== ROCK1 Equus caballus Rho-associated, coiled-coil containing protein kinase 1 (ROCK1), mRNA. in Equus caballus ==

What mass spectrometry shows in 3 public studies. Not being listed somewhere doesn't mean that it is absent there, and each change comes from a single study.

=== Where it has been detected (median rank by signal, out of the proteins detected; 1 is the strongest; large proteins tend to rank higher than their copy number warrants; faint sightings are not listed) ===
- articular cartilage	rank 190 of 3000 (1 study)
- right atrium	rank 1700 of 4800 (1 study)
- right ventricle	rank 2000 of 4600 (1 study)
- left atrium	rank 1900 of 4500 (1 study)
- left ventricle	rank 2000 of 4500 (1 study)
- common digital extensor tendon	rank 2000 of 3800 (1 study)
- superficial digital flexor tendon	rank 2200 of 4600 (1 study)
- deep digital flexor tendon	rank 2000 of 3900 (1 study)